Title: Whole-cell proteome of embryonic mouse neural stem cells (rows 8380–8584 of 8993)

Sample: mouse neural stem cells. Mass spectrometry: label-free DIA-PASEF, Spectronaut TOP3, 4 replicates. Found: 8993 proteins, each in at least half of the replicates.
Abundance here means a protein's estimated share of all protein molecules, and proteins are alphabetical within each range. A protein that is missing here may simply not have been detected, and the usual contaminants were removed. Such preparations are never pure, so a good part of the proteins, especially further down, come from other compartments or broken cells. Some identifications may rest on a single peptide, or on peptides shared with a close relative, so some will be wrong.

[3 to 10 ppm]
symbol	description	annotated_in
Abat	4-aminobutyrate aminotransferase, mitochondrial	mitochondrion
Abcd1	ATP-binding cassette sub-family D member 1	peroxisome and mitochondrion
Abhd2	Monoacylglycerol lipase ABHD2	cell membrane and cytoplasmic vesicle
Ackr3	Atypical chemokine receptor 3	cell membrane and early endosome
Adgrl3	Adhesion G protein-coupled receptor L3	cell membrane and postsynaptic cell membrane
Aff3	AF4/FMR2 family member 3	nucleus
Ankrd39	Ankyrin repeat domain-containing protein 39	
Ankrd9	Ankyrin repeat domain-containing protein 9	cytoplasmic vesicle and cytoplasm
Anks1b	Ankyrin repeat and sterile alpha motif domain-containing protein 1B	cytoplasm and nucleus
Ap5s1	AP-5 complex subunit sigma-1	cytoplasm and cytosol
Apobec3	DNA dC->dU-editing enzyme APOBEC-3	cytoplasm
Arhgap23	Rho GTPase-activating protein 23	
Arhgap26	Rho GTPase-activating protein 26	cell junction and focal adhesion
Arhgap29	Rho GTPase-activating protein 29	
Arhgap31	Rho GTPase-activating protein 31	cell projection and lamellipodium
Atf6	Cyclic AMP-dependent transcription factor ATF-6 alpha	endoplasmic reticulum and Golgi
Bbs5	BBSome complex member BBS5	cell projection and cilium membrane
Bcl2l2	Bcl-2-like protein 2	mitochondrion
Cacng4	Voltage-dependent calcium channel gamma-4 subunit	cell membrane
Cacng8	Voltage-dependent calcium channel gamma-8 subunit	cell membrane and postsynaptic density membrane
Cavin3	Caveolae-associated protein 3	cytoplasm and cytosol
Ccdc18	Coiled-coil domain-containing protein 18	cytoplasm and cytoskeleton
Cenpi	Centromere protein I	nucleus and chromosome
Cep95	Centrosomal protein of 95 kDa	cytoplasm and cytoskeleton
Cfap20dc	Protein CFAP20DC	
Chic2	Cysteine-rich hydrophobic domain-containing protein 2	membrane and Golgi
Colgalt2	Procollagen galactosyltransferase 2	endoplasmic reticulum
Cryzl2	Quinone oxidoreductase-like protein 2	
Cyp4f14	Leukotriene-B4 omega-hydroxylase 3	endoplasmic reticulum and microsome membrane
Dcn	Decorin	secreted and extracellular space
Ddb2	DNA damage-binding protein 2	nucleus and chromosome
Dlk1	Protein delta homolog 1	membrane and cytoplasm
Dnmt3b	DNA (cytosine-5)-methyltransferase 3B	nucleus
Dtx3l	E3 ubiquitin-protein ligase DTX3L	cytoplasm and nucleus
Dvl1	Segment polarity protein dishevelled homolog DVL-1	cell membrane and cytoplasm
Dyrk2	Dual specificity tyrosine-phosphorylation-regulated kinase 2	cytoplasm and nucleus
Eeig2	EEIG family member 2	
Elk3	ETS domain-containing protein Elk-3	nucleus
Enox1	Ecto-NOX disulfide-thiol exchanger 1	cell membrane and secreted
Epha2	Ephrin type-A receptor 2	cell membrane and cell projection
Erg	Transcriptional regulator ERG	nucleus and cytoplasm
Fam171b	Protein FAM171B	cytoplasmic granule and membrane
Fam219a	Protein FAM219A	
Fbll1	RNA 2'-O-methyltransferase FBLL1	nucleus and nucleolus
Fbln2	Fibulin-2	secreted and extracellular space
Fbn1	Fibrillin-1	secreted and extracellular space
Fbxo31	F-box only protein 31	cytoplasm and cytoskeleton
Fbxw5	F-box/WD repeat-containing protein 5	cytoplasm
Fbxw7	F-box/WD repeat-containing protein 7	nucleus and nucleoplasm
Fchsd1	F-BAR and double SH3 domains protein 1	cytoplasm and perikaryon
Fdxacb1	Ferredoxin-fold anticodon-binding domain-containing protein 1 homolog	
Filip1l	Filamin A-interacting protein 1-like	cytoplasm and membrane
Foxc1	Forkhead box protein C1	nucleus
Furin	Furin	Golgi and cell membrane
Gabra3	Gamma-aminobutyric acid receptor subunit alpha-3	postsynaptic cell membrane and cell membrane
Gal3st3	Galactose-3-O-sulfotransferase 3	Golgi
Galt	Galactose-1-phosphate uridylyltransferase	
Gas2l1	GAS2-like protein 1	cytoplasm and cytoskeleton
Ggact	Gamma-glutamylaminecyclotransferase	
Gpbp1l1	Vasculin-like protein 1	nucleus
Gucy1a1	Guanylate cyclase soluble subunit alpha-1	cytoplasm
H2-K1	H-2 class I histocompatibility antigen, K-B alpha chain	membrane
Hal	Histidine ammonia-lyase	
Hinfp	Histone H4 transcription factor	nucleus
Hipk2	Homeodomain-interacting protein kinase 2	nucleus and pml body
Idnk	Probable gluconokinase	
Idua	Alpha-L-iduronidase	lysosome
Igsf9b	Protein turtle homolog B	cell membrane and postsynaptic cell membrane
Irak4	Interleukin-1 receptor-associated kinase 4	cytoplasm
Irf2	Interferon regulatory factor 2	nucleus
Itga11	Integrin alpha-11	membrane
Itga3	Integrin alpha-3	cell membrane and cell projection
Itga4	Integrin alpha-4	membrane
Itpr3	Inositol 1,4,5-trisphosphate-gated calcium channel ITPR3	endoplasmic reticulum and cytoplasmic vesicle
Jcad	Junctional cadherin 5-associated protein	cell junction and adherens junction
Kctd21	BTB/POZ domain-containing protein KCTD21	
Klhl15	Kelch-like protein 15	nucleus
Klhl2	Kelch-like protein 2	cytoplasm and cytoskeleton
Kmt2e	Inactive histone-lysine N-methyltransferase 2E	chromosome and cytoplasm
Lcmt2	tRNA wybutosine-synthesizing protein 4	
Ldb2	LIM domain-binding protein 2	nucleus
Lrrc28	Leucine-rich repeat-containing protein 28	
Man2a1	Alpha-mannosidase 2	Golgi
Manba	Beta-mannosidase	lysosome
Mapk6	Mitogen-activated protein kinase 6	cytoplasm and nucleus
Mbnl2	Muscleblind-like protein 2	nucleus and cytoplasm
Mecom	Histone-lysine N-methyltransferase MECOM	nucleus and cytoplasm
Mipol1	Mirror-image polydactyly gene 1 protein homolog	
Mme	Neprilysin	cell membrane
Mrc1	Macrophage mannose receptor 1	endosome membrane and cell membrane
Myt1l	Myelin transcription factor 1-like protein	nucleus and chromosome
Nacc2	Nucleus accumbens-associated protein 2	nucleus
Nanos1	Nanos homolog 1	cytoplasm and perinuclear region
Nat14	Probable N-acetyltransferase 14	membrane
Nfat5	Nuclear factor of activated T-cells 5	nucleus and cytoplasm
Nhej1	Non-homologous end-joining factor 1	nucleus and chromosome
Nlgn1	Neuroligin-1	cell membrane and postsynaptic density
Npr3	Atrial natriuretic peptide receptor 3	cell membrane
Nrn1	Neuritin	cell membrane and synapse
Nrxn1	Neurexin-1	presynaptic cell membrane
Nthl1	Endonuclease III-like protein 1	nucleus and mitochondrion
Ntm	Neurotrimin	cell membrane
Ntn1	Netrin-1	secreted and cytoplasm
Nudt15	Nucleotide triphosphate diphosphatase NUDT15	
Ociad2	OCIA domain-containing protein 2	endosome and mitochondrion
Osbpl10	Oxysterol-binding protein-related protein 10	cytoplasm and cytoskeleton
Osgepl1	tRNA N6-adenosine threonylcarbamoyltransferase, mitochondrial	mitochondrion
Otud3	OTU domain-containing protein 3	cytoplasm and nucleus
Otud7a	OTU domain-containing protein 7A	cytoplasm and nucleus
Parp12	Protein mono-ADP-ribosyltransferase PARP12	nucleus and Golgi
Parp9	Protein mono-ADP-ribosyltransferase PARP9	cytoplasm and cytosol
Pdss1	All trans-polyprenyl-diphosphate synthase PDSS1	mitochondrion
Phip	PH-interacting protein	nucleus
Pigm	GPI alpha-1,4-mannosyltransferase I, catalytic subunit	endoplasmic reticulum
Pik3ip1	Phosphoinositide-3-kinase-interacting protein 1	cell membrane
Pkmyt1	Membrane-associated tyrosine- and threonine-specific cdc2-inhibitory kinase	endoplasmic reticulum and Golgi
Plcg2	1-phosphatidylinositol 4,5-bisphosphate phosphodiesterase gamma-2	membrane raft
Pld1	Phospholipase D1	cytoplasm and perinuclear region
Plxnc1	Plexin-C1	membrane
Polg	DNA polymerase subunit gamma-1	mitochondrion
Polh	DNA polymerase eta	nucleus
Polq	DNA polymerase theta	nucleus and chromosome
Ppp1r15b	Protein phosphatase 1 regulatory subunit 15B	
Ppp2r3d	Serine/threonine-protein phosphatase 2A regulatory subunit B'' subunit delta	
Ptp4a3	Protein tyrosine phosphatase type IVA 3	cell membrane and early endosome
Ptpdc1	Protein tyrosine phosphatase domain-containing protein 1	
Q149G0	UPF0561 protein C2orf68 homolog	
Q3UPC7	Uncharacterized protein KIAA0825 homolog	
Q8K2W9	Uncharacterized protein C14orf93 homolog	secreted
Rac2	Ras-related C3 botulinum toxin substrate 2	cytoplasm and membrane
Rad51d	DNA repair protein RAD51 homolog 4	nucleus and chromosome
Rassf8	Ras association domain-containing protein 8	
Rbfox3	RNA binding protein fox-1 homolog 3	nucleus and cytoplasm
Rccd1	RCC1 domain-containing protein 1	chromosome
Rfesd	Rieske domain-containing protein	
Rftn1	Raftlin	cell membrane and cytoplasm
Rhbdd3	Rhomboid domain-containing protein 3	membrane
Ric3	Protein RIC-3	endoplasmic reticulum
Rnf111	E3 ubiquitin-protein ligase Arkadia	nucleus and cytoplasm
Rnf13	E3 ubiquitin-protein ligase RNF13	endoplasmic reticulum and late endosome membrane
Rnf149	E3 ubiquitin-protein ligase RNF149	membrane
Rreb1	Ras-responsive element-binding protein 1	nucleus
Rspo1	R-spondin-1	secreted and nucleus
S100a14	Protein S100-A14	cytoplasm
Samd5	Sterile alpha motif domain-containing protein 5	cytoplasm
Scarf1	Scavenger receptor class F member 1	membrane
Scube1	Signal peptide, CUB and EGF-like domain-containing protein 1	secreted and cell membrane
Sdc4	Syndecan-4	membrane and secreted
Sgip1	SH3-containing GRB2-like protein 3-interacting protein 1	membrane and clathrin-coated pit
Siah1b	E3 ubiquitin-protein ligase SIAH1B	cytoplasm and nucleus
Slc12a5	Solute carrier family 12 member 5	cell membrane and cell projection
Slc25a44	Solute carrier family 25 member 44	mitochondrion
Slc35e2a	Solute carrier family 35 member E2A	membrane
Slc36a4	Neutral amino acid uniporter 4	lysosome
Smox	Spermine oxidase	cytoplasm and nucleus
Smpd3	Sphingomyelin phosphodiesterase 3	Golgi and cell membrane
Smpdl3a	Cyclic GMP-AMP phosphodiesterase SMPDL3A	secreted
Snapc3	snRNA-activating protein complex subunit 3	nucleus
Sox8	Transcription factor SOX-8	nucleus
Spred1	Sprouty-related, EVH1 domain-containing protein 1	cell membrane and membrane
Stard3	StAR-related lipid transfer protein 3	late endosome membrane
Stx1a	Syntaxin-1A	cytoplasmic vesicle and secretory vesicle
Syngap1	Ras/Rap GTPase-activating protein SynGAP	membrane and synapse
Tanc2	Protein TANC2	cell projection and dendritic spine
Tbc1d8	TBC1 domain family member 8	
Tbccd1	TBCC domain-containing protein 1	cytoplasm and cytoskeleton
Tcp11l2	T-complex protein 11-like protein 2	cytoplasm and cytoskeleton
Tctn3	Tectonic-3	membrane
Tet1	Methylcytosine dioxygenase TET1	nucleus and chromosome
Tfap2c	Transcription factor AP-2 gamma	nucleus
Tfec	Transcription factor EC	nucleus
Thsd7b	Thrombospondin type-1 domain-containing protein 7B	membrane
Tmc8	Transmembrane channel-like protein 8	endoplasmic reticulum and Golgi
Tmem101	Transmembrane protein 101	membrane
Tmem127	Transmembrane protein 127	cell membrane and cytoplasm
Tmem234	Transmembrane protein 234	membrane
Tmem263	Transmembrane protein 263	membrane
Tmem267	Transmembrane protein 267	membrane
Tmtc4	Protein O-mannosyl-transferase TMTC4	membrane and endoplasmic reticulum
Tnfrsf22	Tumor necrosis factor receptor superfamily member 22	cell membrane and secreted
Tprn	Taperin	cell projection and stereocilium
Tpst2	Protein-tyrosine sulfotransferase 2	Golgi
Traip	E3 ubiquitin-protein ligase TRAIP	nucleus and nucleoplasm
Troap	Tastin	cytoplasm
Trpt1	tRNA 2'-phosphotransferase 1	
Tshz1	Teashirt homolog 1	nucleus
Unkl	Putative E3 ubiquitin-protein ligase UNKL	cytoplasm and nucleus
Usp36	Ubiquitin carboxyl-terminal hydrolase 36	nucleus and nucleolus
Usp49	Ubiquitin carboxyl-terminal hydrolase 49	nucleus and cytoplasm
Vwa1	von Willebrand factor A domain-containing protein 1	secreted and extracellular space
Vwf	von Willebrand factor	secreted and extracellular space
Wscd1	Sialate:O-sulfotransferase 1	Golgi
Xkr7	XK-related protein 7	cell membrane
Zbtb45	Zinc finger and BTB domain-containing protein 45	nucleus
Zc3h6	Zinc finger CCCH domain-containing protein 6	
Zfp27	Zinc finger protein 27	nucleus
Zfp3	Zinc finger protein 3	nucleus
Zfp36l2	mRNA decay activator protein ZFP36L2	nucleus and cytoplasm
Zic5	Zinc finger protein ZIC 5	nucleus
Zmat5	Zinc finger matrin-type protein 5	nucleus
Znf410	Zinc finger protein 410	nucleus and chromosome
Znf436	Zinc finger protein 436	nucleus
Znf524	Zinc finger protein 524	nucleus
Znf653	Zinc finger protein 653	nucleus
Zswim1	Zinc finger SWIM domain-containing protein 1	